== Mapk1, Mitogen-activated protein kinase 1, Rattus norvegicus [P63086] ==

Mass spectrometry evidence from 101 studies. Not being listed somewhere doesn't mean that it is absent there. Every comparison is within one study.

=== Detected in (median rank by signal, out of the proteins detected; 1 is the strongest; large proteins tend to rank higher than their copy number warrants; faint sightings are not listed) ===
- medial amygdala — #120 of 4500 (1 study)
- cerebellar white matter — #180 of 4900 (1 study)
- medial prefrontal cortex — #190 of 4500 (1 study)
- lateral septum — #190 of 3800 (1 study)
- cerebellum molecular layer — #230 of 5100 (1 study)
- neocortex — #190 of 3300 (1 study)
- hippocampus — #230 of 4200 (10 studies, middle half 210 to 260)
- trigeminal ganglion — #260 of 4800 (1 study)
- frontal cortex — #310 of 5800 (2 studies, 110 to 500)
- brain — #250 of 3000 (8 studies, middle half 220 to 300)
- spinal cord — #360 of 6200 (3 studies, 260 to 680)
- oligodendrocyte precursor cells — #280 of 3400 (1 study)
- neurointermediate lobe of pituitary — #460 of 7400 (2 studies, 270 to 640)
- cortical neurons — #380 of 4700 (1 study)
- astrocytes — #430 of 3700 (1 study)
- INS-1 832/13 cells — #440 of 3200 (1 study)
- nucleus accumbens — #600 of 5900 (2 studies, 110 to 1100)
- cerebral cortex — #540 of 3900 (1 study)
- INS-1 cells — #640 of 5000 (1 study)
- cultured neuronal cells — #760 of 6300 (1 study)
- heart primordium — #820 of 7200 (1 study)
- primitive heart tube — #830 of 7100 (1 study)
- RCS cells — #580 of 3400 (1 study)
- retina — #260 of 690 (1 study)
- INS-1E cells — #820 of 6300 (2 studies, 670 to 970)
- PC12 cells — #640 of 3600 (3 studies, 450 to 710)
- R28 cells — #700 of 4200 (1 study)
- right atrium — #820 of 5700 (1 study)
- cochlea — #490 of 2000 (1 study)
- left atrium — #840 of 5600 (1 study)
- lung — #810 of 5100 (3 studies, 650 to 1100)
- right ventricle — #870 of 5300 (1 study)
- spinal dorsal horn — #520 of 1700 (1 study)
- left ventricle — #930 of 5400 (1 study)
- spleen — #670 of 2600 (1 study)
- NR8383 cells — #810 of 3700 (2 studies, 720 to 900)
- cardiac fibroblasts — #710 of 2800 (1 study)
- testis — #770 of 3000 (4 studies, 680 to 850)
- glomerulus — #1100 of 6200 (1 study)
- skeletal muscle — #710 of 2600 (2 studies, 610 to 820)
- visual cortex — #620 of 1900 (1 study)
- tibialis anterior muscle — #370 of 640 (1 study)
- thymus — #920 of 3800 (1 study)
- C6 cells — #550 of 1300 (1 study)
- heart — #1000 of 4200 (9 studies, middle half 880 to 1400)
- cardiomyocyte-neuron co-culture — #780 of 2500 (1 study)
- cardiomyocytes — #940 of 3500 (4 studies, 800 to 1400)
- Sertoli cells — #1100 of 4400 (1 study)
- kidney — #1000 of 4000 (6 studies, 860 to 1300)
- bone marrow mesenchymal stromal cells — #1400 of 7300 (1 study)
- kidney tubules — #1300 of 5900 (1 study)
- ependymal cells — #640 of 1100 (1 study)
- heart left ventricle — #1100 of 3300 (4 studies, 470 to 1400)
- NR8383 macrophages — #720 of 1300 (1 study)
- urine — #890 of 1900 (1 study)
- plantaris muscle — #740 of 1100 (1 study)
- muscle — #840 of 1400 (1 study)
- liver — #1300 of 3300 (10 studies, middle half 1100 to 1500)
- ovary — #1100 of 2400 (1 study)
- colon — #1000 of 1800 (1 study)
- spermatocytes — #1700 of 4300 (1 study)
- submandibular gland — #1900 of 4700 (1 study)
- heart ventricle — #1300 of 2100 (1 study)
- prostate — #1800 of 3900 (1 study)
- atrial cardiomyocytes — #2100 of 4400 (1 study)
- spermatids — #2200 of 4200 (1 study)

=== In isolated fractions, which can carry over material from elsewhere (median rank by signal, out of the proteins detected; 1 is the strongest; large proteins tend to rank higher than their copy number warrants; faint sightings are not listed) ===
- cultured neurons, membranes — #130 of 2300 (1 study)
- prefrontal cortex, cytosol — #120 of 1200 (2 studies)
- prefrontal cortex, synaptosomes — #170 of 1800 (1 study)
- striatum, membranes — #240 of 2400 (1 study)
- hippocampus, synaptoneurosomes — #320 of 3800 (1 study)
- INS-1E cells, cytoplasm — #560 of 6800 (1 study)
- hippocampus, synaptosomes — #310 of 2100 (1 study)
- prefrontal cortex, synaptosol — #220 of 850 (1 study)
- frontal cortex, synaptosomes — #690 of 6700 (1 study)
- cultured neuronal cells, culture medium — #520 of 2900 (1 study)
- PC12 cells, culture medium — #510 of 1900 (1 study)

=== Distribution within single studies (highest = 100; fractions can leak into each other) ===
- brain 100, testis 21, skeletal muscle 20, lung 20, down to liver 6
- fractions of INS-1E cells: cytoplasm 100, whole 42, nucleus 4, membranes 3

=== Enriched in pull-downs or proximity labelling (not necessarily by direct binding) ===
- anti-AKAP2 immunoprecipitations from primary rat cardiac fibroblasts | AKAP2 immunoprecipitation vs control IgG | 29-fold (n=3)

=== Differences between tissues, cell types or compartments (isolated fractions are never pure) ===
- Rattus norvegicus brain | synaptic vesicle fraction vs synaptosome fraction | 17-fold lower (n=3)
- Rattus norvegicus | brain vs liver | 7-fold higher (n=3)
- Rattus norvegicus | C6 glioma cells vs astrocytes | 1.5-fold lower (n=11)
- Rattus norvegicus INS-1E cells | cytoplasm vs total lysate | 1.9-fold higher (n=3)
- Rattus norvegicus INS-1E cells | membrane fraction vs total lysate | 17-fold lower (n=3)
- Rattus norvegicus INS-1E cells | nucleus vs total lysate | 10-fold lower (n=3)
- Rattus norvegicus | kidney vs liver | 1.6-fold higher (n=3)
- Rattus norvegicus | liver vs brain | 18-fold lower (n=8, technical repeats)
- Rattus norvegicus | skeletal muscle vs liver, both fresh frozen | 1.8-fold higher (n=4)
- Rattus norvegicus | skeletal muscle vs heart | 2.1-fold higher (n=8, technical repeats)
- Rattus norvegicus | testis vs liver, both fresh frozen | 2.4-fold higher (n=4)
- Rattus norvegicus | testis vs liver | 2.2-fold higher (n=3)

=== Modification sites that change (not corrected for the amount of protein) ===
- T183 phosphorylation (P63086): differentiated rat L6 myotubes | DNP vs untreated | 2-fold lower (n=4)
- T183 phosphorylation (P63086): differentiated rat L6 myotubes | aripiprazole vs untreated | 2.6-fold lower (n=4)
- T183 phosphorylation (P63086): differentiated rat L6 myotubes | TPA vs untreated | 9-fold higher (n=3)
- T183 phosphorylation (P63086): differentiated rat L6 myotubes | hyperosmotic stress vs untreated | 4.9-fold higher (n=3)
- Y185 phosphorylation (P63086): differentiated rat L6 myotubes | DNP vs untreated | 2-fold lower (n=4)
- Y185 phosphorylation (P63086): differentiated rat L6 myotubes | aripiprazole vs untreated | 2.4-fold lower (n=4)
- Y185 phosphorylation (P63086): differentiated rat L6 myotubes | TPA vs untreated | 8.5-fold higher (n=3)
- Y185 phosphorylation (P63086): differentiated rat L6 myotubes | hyperosmotic stress vs untreated | 5.3-fold higher (n=3)